Title: TGGT1_310460 Rab6, Toxoplasma gondii

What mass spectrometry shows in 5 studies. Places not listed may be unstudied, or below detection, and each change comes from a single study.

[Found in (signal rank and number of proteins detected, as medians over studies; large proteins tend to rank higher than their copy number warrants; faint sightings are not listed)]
* tachyzoites; no. 680 of 4400 (3 studies, 670 to 1000)
* cultured cells; no. 1000 of 2600 (1 study)

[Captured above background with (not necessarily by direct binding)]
* anti-HA immunoprecipitations from Toxoplasma gondii tachyzoites | SDHB-HA pull-down vs QCR2-HA pull-down | quantified only in SDHB-HA IP (n=4)